== CELE_ZK822.5 – Sodium-coupled monocarboxylate transporter 1, Caenorhabditis elegans [Q23616] ==

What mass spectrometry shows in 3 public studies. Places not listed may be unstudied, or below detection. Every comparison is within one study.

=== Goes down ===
* day 6 vs day 0, wild type [insoluble protein aggregates from Caenorhabditis elegans]: 2.1x (n=3)
* ufd-3 mutant vs wild type [whole Caenorhabditis elegans worms]: 1.7x (n=3)

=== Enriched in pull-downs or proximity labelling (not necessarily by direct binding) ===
* SUTU-7::TurboID pull-down vs SEC-61.B TurboID control [streptavidin pull-downs of biotinylated proteins from whole L4/young adult Caenorhabditis elegans MP3 strain]: quantified only in SUTU-7 bait (n=3)
* SUTU-7::TurboID pull-down in maco-1 mutant vs SEC-61.B TurboID control [streptavidin pull-downs of biotinylated proteins from whole L4/young adult Caenorhabditis elegans MP3 strain]: quantified only in SUTU-7 in maco-1 mutant (n=3)